**xrcc1.S DNA repair protein XRCC1 in Xenopus laevis**

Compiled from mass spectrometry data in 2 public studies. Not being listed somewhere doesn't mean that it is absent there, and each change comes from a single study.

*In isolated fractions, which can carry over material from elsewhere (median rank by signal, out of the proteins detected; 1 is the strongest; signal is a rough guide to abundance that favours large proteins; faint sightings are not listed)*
egg extract, chromatin — rank 160 of 1200 (1 study)

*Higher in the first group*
chromatin-bound proteins from sperm chromatin incubated in Xenopus laevis egg extract; UV-C (2000 J/m2) treated vs untreated sperm chromatin, both in mock-depleted extract: 2.4× (n=4)

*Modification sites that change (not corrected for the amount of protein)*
T230 phosphorylation (A0A8J1LDT3): progesterone-matured Xenopus laevis oocytes injected with HA-TRIM21 mRNA; Gwl depletion vs control antibody, at germinal vesicle breakdown: 8.7× lower (n=5)
T230 phosphorylation (A0A8J1LDT3): progesterone-matured Xenopus laevis oocytes injected with HA-TRIM21 mRNA; Gwl depletion vs control antibody, 4 h after germinal vesicle breakdown: 14× lower (n=5)